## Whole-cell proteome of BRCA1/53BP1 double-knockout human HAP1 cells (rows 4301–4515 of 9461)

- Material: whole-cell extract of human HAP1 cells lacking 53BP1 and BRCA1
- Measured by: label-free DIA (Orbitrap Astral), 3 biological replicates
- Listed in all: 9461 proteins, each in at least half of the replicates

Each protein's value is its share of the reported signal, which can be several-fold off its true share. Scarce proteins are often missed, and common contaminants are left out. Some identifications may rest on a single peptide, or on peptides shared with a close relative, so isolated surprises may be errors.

| Rank | Gene | Name | Abundance (ppm) |
| --- | --- | --- | --- |
| 4301 | IVNS1ABP | Influenza virus NS1A-binding protein | 13 |
| 4302 | LNPEP | Leucyl-cystinyl aminopeptidase | 13 |
| 4303 | RNGTT | mRNA-capping enzyme | 13 |
| 4304 | FDX1 | Adrenodoxin, mitochondrial | 13 |
| 4305 | PTPRK | Receptor-type tyrosine-protein phosphatase kappa | 13 |
| 4306 | MPC1 | Mitochondrial pyruvate carrier 1 | 13 |
| 4307 | GPM6A | Neuronal membrane glycoprotein M6-a | 13 |
| 4308 | CENPC | Centromere protein C | 13 |
| 4309 | EXOC6B | Exocyst complex component 6B | 13 |
| 4310 | SLU7 | Pre-mRNA-splicing factor SLU7 | 13 |
| 4311 | ANKLE2 | Ankyrin repeat and LEM domain-containing protein 2 | 13 |
| 4312 | SUOX | Sulfite oxidase, mitochondrial | 13 |
| 4313 | GOLGA7 | Golgin subfamily A member 7 | 13 |
| 4314 | ETFDH | Electron transfer flavoprotein-ubiquinone oxidoreductase, mitochondrial | 13 |
| 4315 | KLC3/KLC4 | Kinesin light chain 3 | 13 |
| 4316 | CUSTOS | Protein CUSTOS | 13 |
| 4317 | TUBGCP3 | Gamma-tubulin complex component 3 | 13 |
| 4318 | SEC24D | Protein transport protein Sec24D | 13 |
| 4319 | ELK1 | ETS domain-containing protein Elk-1 | 13 |
| 4320 | KLHL13/KLHL9 | Kelch-like protein 13 | 13 |
| 4321 | FAM120C | Constitutive coactivator of PPAR-gamma-like protein 2 | 13 |
| 4322 | DHPS | Deoxyhypusine synthase | 13 |
| 4323 | FBXO30 | F-box only protein 30 | 13 |
| 4324 | IFT70B/IFT70A | Intraflagellar transport protein 70B | 13 |
| 4325 | SKA2 | Spindle and kinetochore-associated protein 2 | 13 |
| 4326 | ZC3H7A | Zinc finger CCCH domain-containing protein 7A | 13 |
| 4327 | FAM83D | Protein FAM83D | 13 |
| 4328 | WDCP | WD repeat and coiled-coil-containing protein | 13 |
| 4329 | GORAB | RAB6-interacting golgin | 13 |
| 4330 | KHDC4 | KH homology domain-containing protein 4 | 13 |
| 4331 | SLC25A15 | Mitochondrial ornithine transporter 1 | 13 |
| 4332 | ARK2N | Protein ARK2N | 13 |
| 4333 | TNRC6A/TNRC6C | Trinucleotide repeat-containing gene 6A protein | 13 |
| 4334 | HDHD2 | Haloacid dehalogenase-like hydrolase domain-containing protein 2 | 13 |
| 4335 | NCOA7 | Nuclear receptor coactivator 7 | 13 |
| 4336 | ACP2 | Lysosomal acid phosphatase | 13 |
| 4337 | FRYL | Protein furry homolog-like | 13 |
| 4338 | PPP1R12C | Protein phosphatase 1 regulatory subunit 12C | 13 |
| 4339 | PPP2R5A | Serine/threonine-protein phosphatase 2A 56 kDa regulatory subunit alpha isoform | 13 |
| 4340 | PCF11 | Pre-mRNA cleavage complex 2 protein Pcf11 | 13 |
| 4341 | SLC5A6 | Sodium-dependent multivitamin transporter | 13 |
| 4342 | COMMD7 | COMM domain-containing protein 7 | 13 |
| 4343 | EIPR1 | EARP and GARP complex-interacting protein 1 | 13 |
| 4344 | RTN4IP1 | NAD(P)H oxidoreductase RTN4IP1, mitochondrial | 13 |
| 4345 | HINT2 | Adenosine 5'-monophosphoramidase HINT2 | 13 |
| 4346 | CWF19L2 | CWF19-like protein 2 | 13 |
| 4347 | KIF3C | Kinesin-like protein KIF3C | 13 |
| 4348 | LPCAT3 | Lysophospholipid acyltransferase 5 | 13 |
| 4349 | SLC16A10 | Monocarboxylate transporter 10 | 13 |
| 4350 | FAM114A2 | Protein FAM114A2 | 13 |
| 4351 | HMOX1 | Heme oxygenase 1 | 13 |
| 4352 | ESPL1 | Separin | 13 |
| 4353 | CAVIN1 | Caveolae-associated protein 1 | 13 |
| 4354 | AP1S2 | AP-1 complex subunit sigma-2 | 13 |
| 4355 | SAC3D1 | SAC3 domain-containing protein 1 | 13 |
| 4356 | TTC28 | Tetratricopeptide repeat protein 28 | 13 |
| 4357 | NDUFV3 | NADH dehydrogenase [ubiquinone] flavoprotein 3, mitochondrial | 13 |
| 4358 | MYO10 | Unconventional myosin-X | 13 |
| 4359 | PCIF1 | mRNA (2'-O-methyladenosine-N(6)-)-methyltransferase | 13 |
| 4360 | NEMP1 | Nuclear envelope integral membrane protein 1 | 13 |
| 4361 | MRPL35 | Large ribosomal subunit protein bL35m | 13 |
| 4362 | APLP2 | Amyloid beta precursor like protein 2 | 13 |
| 4363 | ASB6 | Ankyrin repeat and SOCS box protein 6 | 13 |
| 4364 | USP11 | Ubiquitin carboxyl-terminal hydrolase 11 | 13 |
| 4365 | ZMYM4/ZMYM3 | Zinc finger MYM-type protein 4 | 13 |
| 4366 | PIK3C2A | Phosphatidylinositol 4-phosphate 3-kinase C2 domain-containing subunit alpha | 13 |
| 4367 | EMC6 | ER membrane protein complex subunit 6 | 13 |
| 4368 | ILRUN | Protein ILRUN | 13 |
| 4369 | CHDH | Choline dehydrogenase, mitochondrial | 13 |
| 4370 | ABHD12 | Lysophosphatidylserine lipase ABHD12 | 13 |
| 4371 | PPP1R9B | Neurabin-2 | 13 |
| 4372 | DIRAS1 | GTP-binding protein Di-Ras1 | 13 |
| 4373 | PRKAB1 | 5'-AMP-activated protein kinase subunit beta-1 | 13 |
| 4374 | LMBRD1 | Lysosomal cobalamin transport escort protein LMBD1 | 13 |
| 4375 | LDB2/LDB1 | LIM domain-binding protein 2 | 13 |
| 4376 | AARS2 | Alanine--tRNA ligase, mitochondrial | 13 |
| 4377 | LRRC41 | Leucine-rich repeat-containing protein 41 | 13 |
| 4378 | PRMT7 | Protein arginine N-methyltransferase 7 | 13 |
| 4379 | QSOX2 | Sulfhydryl oxidase 2 | 13 |
| 4380 | VSNL1 | Visinin-like protein 1 | 13 |
| 4381 | XIAP | E3 ubiquitin-protein ligase XIAP | 13 |
| 4382 | PFKFB2/PFKFB3/PFKFB4/… | 6-phosphofructo-2-kinase/fructose-2,6-bisphosphatase 2 | 13 |
| 4383 | KLHDC4 | Kelch domain-containing protein 4 | 13 |
| 4384 | CYFIP2 | Cytoplasmic FMR1-interacting protein 2 | 13 |
| 4385 | USP19 | Ubiquitin carboxyl-terminal hydrolase 19 | 13 |
| 4386 | GPATCH8 | G patch domain-containing protein 8 | 13 |
| 4387 | ELMOD2 | ELMO domain-containing protein 2 | 13 |
| 4388 | CDYL | Chromodomain Y-like protein | 13 |
| 4389 | ZCCHC3 | Zinc finger CCHC domain-containing protein 3 | 13 |
| 4390 | MCRS1 | Microspherule protein 1 | 13 |
| 4391 | LMF2 | Lipase maturation factor 2 | 13 |
| 4392 | AKT2 | RAC-beta serine/threonine-protein kinase | 13 |
| 4393 | METTL16 | RNA N(6)-adenosine-methyltransferase METTL16 | 13 |
| 4394 | ZNF318 | Zinc finger protein 318 | 13 |
| 4395 | PDCD2L | Programmed cell death protein 2-like | 13 |
| 4396 | CLP1 | Polyribonucleotide 5'-hydroxyl-kinase Clp1 | 13 |
| 4397 | SRXN1 | Sulfiredoxin-1 | 13 |
| 4398 | WASF1 | Actin-binding protein WASF1 | 13 |
| 4399 | STARD7 | StAR-related lipid transfer protein 7, mitochondrial | 13 |
| 4400 | RIOX1 | Ribosomal oxygenase 1 | 13 |
| 4401 | LEMD2 | LEM domain-containing protein 2 | 13 |
| 4402 | TRMT1 | tRNA (guanine(26)-N(2))-dimethyltransferase | 13 |
| 4403 | WDR41 | WD repeat-containing protein 41 | 13 |
| 4404 | MAPK9 | Mitogen-activated protein kinase 9 | 13 |
| 4405 | GEN1 | Flap endonuclease GEN homolog 1 | 13 |
| 4406 | PPCS | Phosphopantothenate--cysteine ligase | 13 |
| 4407 | GNPAT | Dihydroxyacetone phosphate acyltransferase | 13 |
| 4408 | DTL | Denticleless protein homolog | 13 |
| 4409 | ZMYM1 | Zinc finger MYM-type protein 1 | 13 |
| 4410 | PTP4A2 | Protein tyrosine phosphatase type IVA 2 | 13 |
| 4411 | CRTAP | Cartilage-associated protein | 13 |
| 4412 | TMED1 | Transmembrane emp24 domain-containing protein 1 | 13 |
| 4413 | EXOG | Nuclease EXOG, mitochondrial | 13 |
| 4414 | PIGU | GPI-anchor transamidase component PIGU | 13 |
| 4415 | PAXBP1 | PAX3- and PAX7-binding protein 1 | 13 |
| 4416 | ARID5B | AT-rich interactive domain-containing protein 5B | 13 |
| 4417 | TAF9B | Transcription initiation factor TFIID subunit 9B | 13 |
| 4418 | ANK3 | Ankyrin-3 | 13 |
| 4419 | MTO1 | 5-taurinomethyluridine-[tRNA] synthase subunit MTO1, mitochondrial | 13 |
| 4420 | RHOT1 | Mitochondrial Rho GTPase 1 | 13 |
| 4421 | ATG7 | Ubiquitin-like modifier-activating enzyme ATG7 | 13 |
| 4422 | FAM111B | Serine protease FAM111B | 13 |
| 4423 | LMAN2L | VIP36-like protein | 13 |
| 4424 | SOS1 | Son of sevenless homolog 1 | 13 |
| 4425 | HAUS3 | HAUS augmin-like complex subunit 3 | 13 |
| 4426 | PRODH | Proline dehydrogenase 1, mitochondrial | 13 |
| 4427 | TANGO6 | Transport and Golgi organization protein 6 homolog | 13 |
| 4428 | LRRC8C | Volume-regulated anion channel subunit LRRC8C | 13 |
| 4429 | RFK | Riboflavin kinase | 13 |
| 4430 | NUDT4 | Diphosphoinositol polyphosphate phosphohydrolase 2 | 13 |
| 4431 | SPINDOC | Spindlin interactor and repressor of chromatin-binding protein | 13 |
| 4432 | TAF2 | Transcription initiation factor TFIID subunit 2 | 13 |
| 4433 | HIKESHI | Protein Hikeshi | 13 |
| 4434 | RAD51 | DNA repair protein RAD51 homolog 1 | 13 |
| 4435 | NOA1 | Nitric oxide-associated protein 1 | 12 |
| 4436 | PTPRJ | Receptor-type tyrosine-protein phosphatase eta | 12 |
| 4437 | EML1 | Echinoderm microtubule-associated protein-like 1 | 12 |
| 4438 | AGAP3 | Arf-GAP with GTPase, ANK repeat and PH domain-containing protein 3 | 12 |
| 4439 | UBE2G1 | Ubiquitin-conjugating enzyme E2 G1 | 12 |
| 4440 | CAP2 | Adenylyl cyclase-associated protein 2 | 12 |
| 4441 | RDH14 | Retinol dehydrogenase 14 | 12 |
| 4442 | VARS2 | Valine--tRNA ligase, mitochondrial | 12 |
| 4443 | ERCC6 | DNA excision repair protein ERCC-6 | 12 |
| 4444 | BCAR1 | Breast cancer anti-estrogen resistance protein 1 | 12 |
| 4445 | GSDME | Gasdermin-E | 12 |
| 4446 | UBAP1 | Ubiquitin-associated protein 1 | 12 |
| 4447 | YIPF6 | Protein YIPF6 | 12 |
| 4448 | HECTD3 | E3 ubiquitin-protein ligase HECTD3 | 12 |
| 4449 | SLC7A6 | Y+L amino acid transporter 2 | 12 |
| 4450 | CHEK1 | Serine/threonine-protein kinase Chk1 | 12 |
| 4451 | NFXL1 | NF-X1-type zinc finger protein NFXL1 | 12 |
| 4452 | SPCS1 | Signal peptidase complex subunit 1 | 12 |
| 4453 | KLRG2 | Killer cell lectin-like receptor subfamily G member 2 | 12 |
| 4454 | SZRD1 | SUZ RNA-binding domain-containing | 12 |
| 4455 | ZNF451 | E3 SUMO-protein ligase ZNF451 | 12 |
| 4456 | MPDZ | Multiple PDZ domain protein | 12 |
| 4457 | UBIAD1 | UbiA prenyltransferase domain-containing protein 1 | 12 |
| 4458 | ACOX3 | Peroxisomal acyl-coenzyme A oxidase 3 | 12 |
| 4459 | DHRS1 | Dehydrogenase/reductase SDR family member 1 | 12 |
| 4460 | SEL1L | Protein sel-1 homolog 1 | 12 |
| 4461 | MAP2K6 | Dual specificity mitogen-activated protein kinase kinase 6 | 12 |
| 4462 | FSD1 | Fibronectin type III and SPRY domain-containing protein 1 | 12 |
| 4463 | ELL | RNA polymerase II elongation factor ELL | 12 |
| 4464 | MTFP1 | Mitochondrial fission process protein 1 | 12 |
| 4465 | CENPM | Centromere protein M | 12 |
| 4466 | NSMAF | Protein FAN | 12 |
| 4467 | SETDB1 | Histone-lysine N-methyltransferase SETDB1 | 12 |
| 4468 | KNL1 | Outer kinetochore KNL1 complex subunit KNL1 | 12 |
| 4469 | KLF5 | Krueppel-like factor 5 | 12 |
| 4470 | TGS1 | Trimethylguanosine synthase | 12 |
| 4471 | NCK2 | Cytoplasmic protein NCK2 | 12 |
| 4472 | RBPJ | Recombining binding protein suppressor of hairless | 12 |
| 4473 | PHF23 | PHD finger protein 23 | 12 |
| 4474 | RMI2 | RecQ-mediated genome instability protein 2 | 12 |
| 4475 | BLTP3A | Bridge-like lipid transfer protein family member 3A | 12 |
| 4476 | PHKB | Phosphorylase b kinase regulatory subunit beta | 12 |
| 4477 | NBEA | Neurobeachin | 12 |
| 4478 | OBI1 | ORC ubiquitin ligase 1 | 12 |
| 4479 | ZBTB33 | Transcriptional regulator Kaiso | 12 |
| 4480 | IKBKG | NF-kappa-B essential modulator | 12 |
| 4481 | RLIG1 | RNA ligase 1 | 12 |
| 4482 | CGN | Cingulin | 12 |
| 4483 | PMS1 | PMS1 protein homolog 1 | 12 |
| 4484 | CCDC28B | Coiled-coil domain-containing protein 28B | 12 |
| 4485 | DIAPH3 | Protein diaphanous homolog 3 | 12 |
| 4486 | GCFC2 | Intron Large complex component GCFC2 | 12 |
| 4487 | DOLPP1 | Dolichyldiphosphatase 1 | 12 |
| 4488 | GTPBP6 | Putative GTP-binding protein 6 | 12 |
| 4489 | ARMH3 | Armadillo-like helical domain-containing protein 3 | 12 |
| 4490 | RPP40 | Ribonuclease P protein subunit p40 | 12 |
| 4491 | CENPK | Centromere protein K | 12 |
| 4492 | MAEA | E3 ubiquitin-protein transferase MAEA | 12 |
| 4493 | EXD2 | Exonuclease 3'-5' domain-containing protein 2 | 12 |
| 4494 | LYRM2 | LYR motif-containing protein 2 | 12 |
| 4495 | NEK1 | Serine/threonine-protein kinase Nek1 | 12 |
| 4496 | POLR3B | DNA-directed RNA polymerase III subunit RPC2 | 12 |
| 4497 | TUFT1 | Tuftelin | 12 |
| 4498 | TRAPPC11 | Trafficking protein particle complex subunit 11 | 12 |
| 4499 | ATP6V0A2 | V-type proton ATPase 116 kDa subunit a 2 | 12 |
| 4500 | CTDP1 | RNA polymerase II subunit A C-terminal domain phosphatase | 12 |
| 4501 | SSH3 | Protein phosphatase Slingshot homolog 3 | 12 |
| 4502 | UFSP2 | Ufm1-specific protease 2 | 12 |
| 4503 | RBM15B | Putative RNA-binding protein 15B | 12 |
| 4504 | PRCC | Proline-rich protein PRCC | 12 |
| 4505 | DHRS11 | Dehydrogenase/reductase SDR family member 11 | 12 |
| 4506 | SAP130 | Histone deacetylase complex subunit SAP130 | 12 |
| 4507 | SASS6 | Spindle assembly abnormal protein 6 homolog | 12 |
| 4508 | USP1 | Ubiquitin carboxyl-terminal hydrolase 1 | 12 |
| 4509 | CHMP7 | Charged multivesicular body protein 7 | 12 |
| 4510 | HSD17B8 | (3R)-3-hydroxyacyl-CoA dehydrogenase | 12 |
| 4511 | RNF13 | E3 ubiquitin-protein ligase RNF13 | 12 |
| 4512 | SLC35F6 | Solute carrier family 35 member F6 | 12 |
| 4513 | PPP1R18 | Phostensin | 12 |
| 4514 | MYORG | Myogenesis-regulating glycosidase | 12 |
| 4515 | HOMER3 | Homer protein homolog 3 | 12 |